== Spleen metabolites in Berkeley sickle cell mice versus wild-type mice, negative-ion LC-MS ==

Spleens from Berkeley sickle cell mice were compared with those of wild-type mice at steady state. Berkeley mice carry human alpha globin and sickle beta globin in place of mouse globins and develop severe hemolytic anemia with splenomegaly. The spleen in these mice both removes damaged red cells and produces new ones. Polar metabolites were measured by reversed-phase LC-MS in negative ion mode.

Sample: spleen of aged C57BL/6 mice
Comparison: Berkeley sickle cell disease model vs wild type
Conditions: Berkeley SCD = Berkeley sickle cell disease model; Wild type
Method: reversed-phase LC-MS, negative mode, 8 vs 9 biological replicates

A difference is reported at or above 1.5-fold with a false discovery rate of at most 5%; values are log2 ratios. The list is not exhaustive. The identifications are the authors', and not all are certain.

Of 99 compounds compared, 16 were higher and 11 lower in “Berkeley SCD” than in “Wild type”.

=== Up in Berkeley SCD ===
dTMP: +3.7, 8/8 agree; 5'-Phosphoribosyl-N-formylglycinamide: +3.0, 8/8 agree; Allantoin: +1.5, 8/8 agree; Glycerol 3-phosphate: +1.4, 7/8 agree; Thymidine: +1.3, 8/8 agree; IMP: +1.2, 8/8 agree; CMP-N-acetylneuraminic acid: +1.0, 8/8 agree; Succinic acid: +0.9, 7/8 agree; N-Acetylneuraminic acid: +0.9, 8/8 agree; Ribose: +0.8, 8/8 agree; Phosphoenolpyruvic acid: +0.8, 7/8 agree; 4-Pyridoxic acid: +0.8, 7/8 agree; UDP-glucose: +0.8, 8/8 agree; alpha-Linolenic acid: +0.8, 7/8 agree; Glutathione disulfide: +0.7, 8/8 agree; 5,6-Dihydrouracil: +0.6, 8/8 agree.

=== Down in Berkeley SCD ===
Ascorbic acid: -5.3, 8/8 agree; cAMP: -2.3, 8/8 agree; Quinolinic acid: -1.7, 8/8 agree; Erythrose 4-phosphate: -1.5, 7/8 agree; 3D-(3,5/4)-Trihydroxycyclohexane-1,2-dione or 2-Aminomuconic acid: -1.3, 8/8 agree; Arabitol: -1.2, 8/8 agree; Phosphoethanolamine: -1.0, 8/8 agree; Dehydroascorbic acid: -0.9, 8/8 agree; Pyruvic acid: -0.8, 8/8 agree; 2-Oxoglutaric acid: -0.8, 8/8 agree; Pantothenic acid: -0.7, 8/8 agree.

Intermediates of purine and thymidine nucleotide synthesis, including dTMP, phosphoribosyl-N-formylglycinamide and IMP, are higher in sickle spleens. This pattern fits expanded red cell production, and allantoin, a purine breakdown product, also rises. The sickle spleen differs greatly in cell makeup from a normal spleen, and Berkeley mice are on a mixed genetic background, so not every difference is a direct effect of sickle hemoglobin.